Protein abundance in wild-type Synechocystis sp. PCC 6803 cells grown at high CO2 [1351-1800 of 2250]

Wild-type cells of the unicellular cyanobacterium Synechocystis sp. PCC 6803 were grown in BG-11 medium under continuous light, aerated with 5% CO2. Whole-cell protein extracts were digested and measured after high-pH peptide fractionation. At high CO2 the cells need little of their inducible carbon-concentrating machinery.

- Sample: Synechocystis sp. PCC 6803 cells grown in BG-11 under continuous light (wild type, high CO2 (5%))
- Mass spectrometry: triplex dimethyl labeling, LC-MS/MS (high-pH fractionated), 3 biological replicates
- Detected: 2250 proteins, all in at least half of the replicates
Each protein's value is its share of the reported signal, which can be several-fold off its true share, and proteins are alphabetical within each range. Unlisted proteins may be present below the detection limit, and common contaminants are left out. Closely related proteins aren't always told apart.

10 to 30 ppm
- 3-dehydroquinate dehydratase (aroQ)
- Glutaredoxin arsenate reductase (arsC)
- Biotin synthase (bioB)
- ATP-dependent dethiobiotin synthetase BioD (bioD)
- Sirohydrochlorin cobaltochelatase (cbiX)
- ATP-dependent Clp protease ATP-binding subunit ClpX (clpX)
- Phosphopantetheine adenylyltransferase (coaD)
- Phycocyanobilin lyase subunit alpha (cpcE)
- Cytochrome c oxidase subunit 2 (ctaC)
- Carboxyl-terminal-processing protease (ctpA)
- Putative diflavin flavoprotein A 4 (dfa4)
- Drug sensory protein A (dspA)
- GTPase Era (era)
- Fumarate hydratase class II (fumC)
- Glycine dehydrogenase (decarboxylating) (gcvP)
- Hydroxyacylglutathione hydrolase (gloB)
- Glycerol-3-phosphate dehydrogenase (glpD)
- Glutaminase (glsA)
- Histidine--tRNA ligase (hisS)
- 33 kDa chaperonin (hslO)
- Hydrogenase maturation factor HypB (hypB)
- Protein IcfG (icfG)
- Circadian clock oscillator protein KaiA (kaiA)
- Circadian clock protein KaiB2 (kaiB2)
- Circadian clock protein KaiB3 (kaiB3)
- Circadian clock protein KaiC2 (kaiC2)
- Potassium-transporting ATPase ATP-binding subunit (kdpB)
- Octanoyltransferase (lipB)
- UDP-3-O-acyl-N-acetylglucosamine deacetylase (lpxC)
- 2-phytyl-1,4-naphtoquinone methyltransferase (menG)
- Monoglucosyldiacylglycerol epimerase (MgdE)
- Molybdopterin molybdenumtransferase (moeA)
- Peptide methionine sulfoxide reductase MsrA 2 (msrA2)
- Formamidopyrimidine-DNA glycosylase (mutM)
- Quinolinate synthase (nadA)
- L-aspartate oxidase (nadB)
- Probable nicotinate-nucleotide pyrophosphorylase [carboxylating] (nadC)
- Glutamine-dependent NAD(+) synthetase (nadE)
- NAD(P)H-quinone oxidoreductase subunit 2 (ndhB)
- Low-affinity Na(+)/H(+) antiporter NhaS1 (nhaS1)
- Putative pyruvate-flavodoxin oxidoreductase (nifJ)
- Bifunctional NAD(P)H-hydrate repair enzyme Nnr (nnr)
- Ribonucleoside-diphosphate reductase subunit alpha (nrdA)
- micro protein (NsiR6)
- Probable copper-transporting ATPase PacS (pacS)
- 3-methyl-2-oxobutanoate hydroxymethyltransferase (panB)
- Cytochrome b6-f complex subunit 5 (petG)
- Phosphate-specific transport system accessory protein PhoU homolog (phoU)
- Deoxyribodipyrimidine photo-lyase (phrA)
- Glycerol-3-phosphate acyltransferase (plsY)
- Prenyl transferase (preA)
- Peptide chain release factor 2 (prfB)
- Ribosomal protein L11 methyltransferase (prmA)
- Phosphate import ATP-binding protein PstB 3 (pstB3)
- Peptidyl-tRNA hydrolase (pth)
- Formyltetrahydrofolate deformylase (purU)
- Pyruvate kinase 1 (pyk1)
- Probable dihydroorotase-like protein (pyrC')
- S-adenosylmethionine:tRNA ribosyltransferase-isomerase (queA)
- Recombination protein RecR (recR)
- Riboflavin biosynthesis protein RibBA (ribBA)
- Ribosome maturation factor RimM (rimM)
- Ribosomal protein uS12 methylthiotransferase RimO (rimO)
- Ribonuclease Z (rnz)
- Large ribosomal subunit protein bL32 (rpmF)
- Ribosomal RNA small subunit methyltransferase A (rsmA)
- Ribosomal RNA small subunit methyltransferase G (rsmG)
- Ribosomal RNA small subunit methyltransferase H (rsmH)
- Protein translocase subunit SecF (secF)
- penicillin-binding protein (sll0002)
- Uncharacterized protein sll0005 (sll0005)
- unknown protein (sll0022)
- Sll0072 protein (sll0072)
- Sll0088 protein (sll0088)
- Probable hydrolase sll0100 (sll0100)
- chorismate mutase (sll0109)
- Sll0141 protein (sll0141)
- Sll0147 protein (sll0147)
- Sll0149 protein (sll0149)
- Sll0174 protein (sll0174)
- Sll0183 protein (sll0183)
- unknown protein (sll0188)
- Sll0216 protein (sll0216)
- putative purple acid phosphatase (sll0222)
- unknown protein (sll0236)
- UDP-glucose 4-epimerase (sll0244)
- unknown protein (sll0267)
- Sll0318 protein (sll0318)
- Sll0361 protein (sll0361)
- glycolate oxidase subunit GlcD (sll0404)
- 2-methyl-6-phytyl-1,4-hydroquinone methyltransferase (sll0418)
- unknown protein (sll0426)
- putative transposase (sll0431)
- Sll0436 protein (sll0436)
- Sll0456 protein (sll0456)
- ATP-binding protein of ABC transporter (sll0484)
- unknown protein (sll0508)
- similar to 5,5-P-1,P-4-tetraphosphate phosphorylase II (sll0509)
- Sll0513 protein (sll0513)
- unknown protein (sll0547)
- Sll0564 protein (sll0564)
- hypothetical protein YCF36 (sll0584)
- Sll0606 protein (sll0606)
- unknown protein (sll0625)
- periplasmic protein, function unknown (sll0638)
- two-component response regulator OmpR subfamily (sll0649)
- Sll0740 protein (sll0740)
- unknown protein (sll0815)
- Sll0827 protein (sll0827)
- Uncharacterized methyltransferase sll0829 (sll0829)
- neopullulanase (sll0842)
- Sll0862 protein (sll0862)
- Sll0877 protein (sll0877)
- Sll0888 protein (sll0888)
- CysQ protein homolog (sll0895)
- Uncharacterized protein sll0925 (sll0925)
- aspartate transaminase (sll0938)
- potassium channel (sll0993)
- hypothetical protein YCF22 (sll1002)
- Sll1036 protein (sll1036)
- mutator MutT protein (sll1045)
- Sll1049 protein (sll1049)
- Sll1072 protein (sll1072)
- type IV pilus biogenesis protein PilI homolog (sll1107)
- Sll1123 protein (sll1123)
- Sll1138 protein (sll1138)
- Sll1150 protein (sll1150)
- unknown protein (sll1151)
- Sll1173 protein (sll1173)
- ferric aerobactin receptor, FhuA homolog (sll1206)
- diaphorase subunit of the bidirectional hydrogenase (sll1221)
- Sll1222 protein (sll1222)
- unknown protein (sll1236)
- unknown protein (sll1241)
- Uncharacterized protein sll1247 (sll1247)
- UPF0053 protein sll1254 (sll1254)
- unknown protein (sll1268)
- unknown protein (sll1272)
- unknown protein (sll1273)
- transcriptional regulator (sll1286)
- two-component response regulator PatA subfamily (sll1291)
- unknown protein (sll1293)
- two-component system response regulator OmpR subfamily (sll1330)
- two-component sensor histidine kinase (sll1334)
- two-component sensor histidine kinase (sll1353)
- Sll1355 protein (sll1355)
- Sll1367 protein (sll1367)
- putative peptidase (sll1369)
- Sll1399 protein (sll1399)
- Sll1400 protein (sll1400)
- Sll1424 protein (sll1424)
- penicillin-binding protein (sll1434)
- probable glycosyltransferase (sll1457)
- Putative 5'-nucleotidase alr3139 (sll1459)
- probable glycosyltransferase (sll1466)
- a part of phytochrome-like sensor histidine kinase gene (disrupted by insertion of IS) (sll1473)
- circadian phase modifier CpmA homolog (sll1489)
- Sll1495 protein (sll1495)
- Sll1505 protein (sll1505)
- salt-induced periplasmic protein (sll1507)
- Uncharacterized HTH-type transcriptional regulator sll1512 (sll1512)
- Sll1524 protein (sll1524)
- similar to beta-hexosaminidase a precursor (sll1538)
- two-component response regulator NarL subfamily (sll1544)
- two-component hybrid sensor and regulator (sll1555)
- succinyl-CoA synthetase alpha chain (sll1557)
- Sll1571 protein (sll1571)
- a part of spkA: serine/threonine protein kinase, regulates cellular motility ( disrupted by frameshift mutation) (sll1574)
- folylpolyglutamate synthase (sll1612)
- succinate dehydrogenase iron- sulphur protein subunit (sll1625)
- ferripyochelin binding protein (sll1636)
- probable phosphinothricin N-acetyltransferase (sll1647)
- hypothetical protein (sll1651)
- Sll1656 protein (sll1656)
- probable glycosyl transferase (sll1664)
- DnaJ-like protein (sll1666)
- Sll1691 protein (sll1691)
- Sll1692 protein (sll1692)
- pilin polypeptide PilA2 (sll1695)
- Thylakoid-associated protein sll1697 (sll1697)
- penicillin-binding protein (sll1833)
- putative acyltransferas (sll1848)
- exodeoxyribonuclease III (sll1854)
- ATP-binding protein of ABC transporter (sll1870)
- two-component system sensory histidine kinase (sll1871)
- Sll1886 protein (sll1886)
- two-component sensor histidine kinase (sll1888)
- Uncharacterized protein sll1895 (sll1895)
- Sll1938 protein (sll1938)
- unknown protein (sll1950)
- transcriptional regulator (sll1957)
- processing protease (sll2009)
- two-component response regulator (sll5059)
- unknown protein (sll5128)
- Sll6055 protein (sll6055)
- chromosome partitioning protein, ParA family (sll6093)
- plasmid partition protein ParA homolog (sll7044)
- unknown protein (sll7066)
- unknown protein (sll7087)
- Sll8004 protein (sll8004)
- unknown protein (sll8007)
- type I site-specific deoxyribonuclease chain R (sll8049)
- Putative protease slr0021 (slr0021)
- probable porin (slr0042)
- similar to DnaK protein (slr0086)
- beta-carotene ketolase (slr0088)
- DnAJ-like protein slr0093 (slr0093)
- Slr0105 protein (slr0105)
- unknown protein (slr0106)
- unknown protein (slr0112)
- Slr0121 protein (slr0121)
- a part of pilC, pilin biogenesis protein, required for twitching motility (slr0163)
- gluconokinase (slr0207)
- Uncharacterized oxidoreductase slr0229 (slr0229)
- Slr0238 protein (slr0238)
- Slr0249 protein (slr0249)
- Slr0291 protein (slr0291)
- Slr0303 protein (slr0303)
- two-component response regulator NarL subfamily (slr0312)
- unknown protein (slr0341)
- Slr0351 protein (slr0351)
- ATP-binding protein of ABC transporter (slr0354)
- Slr0356 protein (slr0356)
- Uncharacterized RNA pseudouridine synthase slr0361 (slr0361)
- unknown protein (slr0386)
- dITP/XTP pyrophosphatase (slr0402)
- Slr0407 protein (slr0407)
- unknown protein (slr0408)
- unknown protein (slr0416)
- unknown protein (slr0439)
- Slr0440 protein (slr0440)
- two-component sensor histidine kinase (slr0484)
- Slr0487 protein (slr0487)
- Slr0491 protein (slr0491)
- probable amidotransferase (slr0541)
- ATP-binding protein of ABC transporter (slr0544)
- Auxin-induced protein (slr0545)
- Pyridoxal phosphate homeostasis protein (slr0556)
- unknown protein (slr0569)
- unknown protein (slr0582)
- Slr0586 protein (slr0586)
- Slr0592 protein (slr0592)
- Creatinine amidohydrolase (slr0596)
- Slr0598 protein (slr0598)
- unknown protein (slr0601)
- ATP-binding protein of ABC transporter (slr0615)
- Slr0686 protein (slr0686)
- RutC family protein slr0709 (slr0709)
- Slr0734 protein (slr0734)
- Slr0770 protein (slr0770)
- Slr0771 protein (slr0771)
- Slr0815 protein (slr0815)
- Slr0818 protein (slr0818)
- cation-transporting P-type ATPase PacL (slr0822)
- Slr0852 protein (slr0852)
- unknown protein (slr0871)
- Slr0872 protein (slr0872)
- Slr0878 protein (slr0878)
- unknown protein (slr0881)
- unknown protein (slr0890)
- probable UDP-N-acetylmuramyl tripeptide synthetase (slr0938)
- sucrose-phosphate phosphatase (slr0953)
- Slr0959 protein (slr0959)
- probable polysaccharide ABC transporter ATP binding subunit (slr0982)
- glucose-1-phosphate cytidylyltransferase (slr0983)
- CDP-glucose 4,6-dehydratase (slr0984)
- dTDP-4-dehydrorhamnose 3,5-epimerase (slr0985)
- Slr0990 protein (slr0990)
- Putative tRNA (cytidine(34)-2'-O)-methyltransferase (slr0992)
- fibrillin (slr1024)
- unknown protein (slr1028)
- two-component response regulator PatA subfamily (slr1041)
- hypothetical protein (slr1048)
- probable glycosyltransferase (slr1063)
- probable glycosyltransferase (slr1064)
- unknown protein (slr1066)
- UDP-glucose 4-epimerase (slr1067)
- Slr1081 protein (slr1081)
- Slr1087 protein (slr1087)
- Slr1100 protein (slr1100)
- Slr1122 protein (slr1122)
- unknown protein (slr1163)
- UDP-glucose:tetrahydrobiopterin glucosyltransferase (slr1166)
- Slr1177 protein (slr1177)
- Slr1195 protein (slr1195)
- urea transport system permease protein (slr1201)
- Slr1206 protein (slr1206)
- probable oxidoreductase (slr1208)
- urease accessory protein E (slr1219)
- Slr1236 protein (slr1236)
- Slr1260 protein (slr1260)
- Uncharacterized protein slr1261 (slr1261)
- Slr1287 protein (slr1287)
- Slr1339 protein (slr1339)
- Slr1378 protein (slr1378)
- quinol oxidase subunit I (slr1379)
- unknown protein (slr1383)
- Slr1394 protein (slr1394)
- unknown protein (slr1421)
- Slr1425 protein (slr1425)
- Slr1444 protein (slr1444)
- Slr1507 protein (slr1507)
- sodium-dependent bicarbonate transporter (slr1512)
- Putative carboxypeptidase slr1534 (slr1534)
- Slr1535 protein (slr1535)
- RNA polymerase ECF-type (group 3) sigma-E factor (slr1545)
- 2-hydroxyacid dehydrogenase homolog (slr1556)
- Probable glutaredoxin slr1562 (slr1562)
- Slr1572 protein (slr1572)
- Purine nucleoside phosphorylase slr1573 (slr1573)
- Slr1577 protein (slr1577)
- Uncharacterized RNA pseudouridine synthase slr1629 (slr1629)
- N-acyl-L-amino acid amidohydrolase (slr1653)
- unknown protein (slr1681)
- Slr1699 protein (slr1699)
- probable phosphoglycerate mutase (slr1748)
- unknown protein (slr1809)
- Slr1811 protein (slr1811)
- Slr1813 protein (slr1813)
- Slr1814 protein (slr1814)
- Slr1816 protein (slr1816)
- Putative zinc metalloprotease slr1821 (slr1821)
- unknown protein (slr1869)
- Slr1895 protein (slr1895)
- ATP-binding protein of ABC transporter (slr1901)
- putative transposase (slr1902)
- probable esterase (slr1916)
- Uncharacterized protein slr1919 (slr1919)
- unknown protein (slr1932)
- Slr1977 protein (slr1977)
- putative hydrolase (slr2053)
- iron-sulfur cluster binding protein homolog (slr2059)
- similar to mannose-1-phosphate guanylyltransferase (slr2074)
- Slr5005 protein (slr5005)
- Slr5024 protein (slr5024)
- unknown protein (slr5071)
- plasmid partitioning protein, ParA family (slr5105)
- unknown protein (slr5111)
- Slr5119 protein (slr5119)
- Slr6049 protein (slr6049)
- probable transcriptional regulator (slr6056)
- Slr6100 protein (slr6100)
- Slr6101 protein (slr6101)
- Slr7012 protein (slr7012)
- Slr7024 protein (slr7024)
- Slr7060 protein (slr7060)
- unknown protein (slr7061)
- plasmid partitioning protein, ParA family (slr8015)
- plasmid partitioning protein, ParB (slr8016)
- Protein Smf (smf)
- Serine/threonine-protein kinase B (spkB)
- Probable guanosine-3',5'-bis(diphosphate) 3'-pyrophosphohydrolase (spoT)
- hypothetical protein (ssl0241)
- hypothetical protein (ssl0385)
- unknown protein (ssl0410)
- similar to 50S ribosomal protein L12 (ssl0438)
- Uncharacterized protein ssl0461 (ssl0461)
- Ssl0788 protein (ssl0788)
- hypothetical protein (ssl1376)
- glutamine synthetase inactivating factor IF7 (ssl1911)
- unknown protein (ssl2138)
- unknown protein (ssl2420)
- Uncharacterized protein ssl3177 (ssl3177)
- Antitoxin (ssl5095)
- unknown protein (ssl6023)
- Ssl8008 protein (ssl8008)
- unknown protein (ssr0335)
- Ssr0692 protein (ssr0692)
- unknown protein (ssr1049)
- probable molybdopterin (ssr1527)
- Ssr1766 protein (ssr1766)
- unknown protein (ssr1853)
- Probable glutaredoxin ssr2061 (ssr2061)
- Ssr2554 protein (ssr2554)
- unknown protein (ssr3532)
- Glucosylglycerol-phosphate phosphatase (stpA)
- Anthranilate phosphoribosyltransferase (trpD)
- tRNA threonylcarbamoyladenosine biosynthesis protein TsaE (tsaE)
- Flavin prenyltransferase UbiX (ubiX)
- Isoprenyl transferase (uppS)
- UvrABC system protein B (uvrB)
- Transcriptional repressor SmtB homolog (ziaR)

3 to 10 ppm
- Putative dihydroflavonol 4-reductase (dfrA)
- Glycerol kinase (glpK)
- Protoporphyrinogen IX oxidase (hemJ)
- Probable nicotinate-nucleotide adenylyltransferase (nadD)
- GTPase Obg (obg)
- Aspartate 1-decarboxylase (panD)
- Ferredoxin-1 (petF)
- Proton extrusion protein PxcA (pxcA)
- 7-cyano-7-deazaguanine synthase (queC)
- Adaptive-response sensory kinase SasA (sasA)
- Sugar fermentation stimulation protein homolog (sfsA)
- positive phototaxis protein, homologous to chemotaxis protein CheW (sll0040)
- two-component sensor histidine kinase (sll0094)
- UPF0053 protein sll0260 (sll0260)
- Sll0284 protein (sll0284)
- Sll0298 protein (sll0298)
- Sll0325 protein (sll0325)
- unknown protein (sll0447)
- Uncharacterized transporter sll0640 (sll0640)
- hypothetical protein YCF38 (sll0760)
- Sll0839 protein (sll0839)
- Sll0867 protein (sll0867)
- ABC transporter ATP binding protein (sll0912)
- Sll1092 protein (sll1092)
- 2-hydroxy-6-oxohepta-2,4-dienoate hydrolase (sll1129)
- diaphorase subunit of the bidirectional hydrogenase (sll1223)
- serine/threonine protein phosphatase PppA (sll1387)
- Sll1486 protein (sll1486)
- Sll1921 protein (sll1921)
- Sll2015 protein (sll2015)
- Sll5061 protein (sll5061)
- Sll7034 protein (sll7034)
- bifunctional cobalamin biosynthesis protein CobP (slr0216)
- glycogen operon protein GlgX homolog (slr0237)
- unknown protein (slr0377)
- Alkaline phosphatase like protein (slr0509)
- Slr0689 protein (slr0689)
- TPR repeat-containing protein slr0751 (slr0751)
- competence protein ComM homolog (slr0904)
- putative endonuclease [encoded in trnfM-intron: 2791054 - 2791708] (slr0915)
- Slr1143 protein (slr1143)
- ATP-binding protein of ABC transporter (slr1149)
- Slr1209 protein (slr1209)
- two-component response regulator (slr1305)
- Slr1315 protein (slr1315)
- Slr1603 protein (slr1603)
- Slr1686 protein (slr1686)
- Slr1752 protein (slr1752)
- Slr1911 protein (slr1911)
- Uncharacterized PIN and TRAM-domain containing protein slr1972 (slr1972)
- two-component hybrid sensor and regulator (slr1983)
- type 4 pilin-like protein, essential for motility (slr2015)
- prephenate dehydrogenase (slr2081)
- Slr2084 protein (slr2084)
- two-component response regulator (slr2100)
- Slr2125 protein (slr2125)
- type I restriction-modification system, R subunit (slr6102)
- putative signalling protein (slr6110)
- probable growth inhibitor, PemK-like protein (slr7041)
- Slr8022 protein (slr8022)
- unknown protein (slr9201)
- unknown protein (ssl1464)
- Ssl2733 protein (ssl2733)
- Ssr1256 protein (ssr1256)
- hypothetical protein (ssr2066)
- unknown protein (ssr2317)
- unknown protein (ssr6048)
- tRNA (guanine-N(7)-)-methyltransferase (trmB)